## VIT_12s0035g01210, Cytochrome c domain-containing protein, Vitis vinifera

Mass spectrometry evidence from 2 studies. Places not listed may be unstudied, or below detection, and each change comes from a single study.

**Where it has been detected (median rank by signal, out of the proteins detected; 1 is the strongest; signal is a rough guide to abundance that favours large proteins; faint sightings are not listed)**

  leaf | no. 1200 of 2300 (1 study)
  young leaf | no. 1300 of 2400 (1 study)
  leaf petiole | no. 1900 of 3900 (1 study)
  leaf (Vitis vinifera with Grapevine red blotch virus) | no. 1500 of 2400 (1 study)
  young leaf (Vitis vinifera with Grapevine red blotch virus) | no. 1600 of 2400 (1 study)
  leaf petiole (Vitis vinifera with Grapevine red blotch virus) | no. 2200 of 4000 (1 study)

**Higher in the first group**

  berry mesocarp of Niagara Rosada grapevine; veraison vs pre-veraison: 6.4× (n=3)
  berry mesocarp of Niagara Rosada grapevine; post-veraison vs pre-veraison: 5.6× (n=3)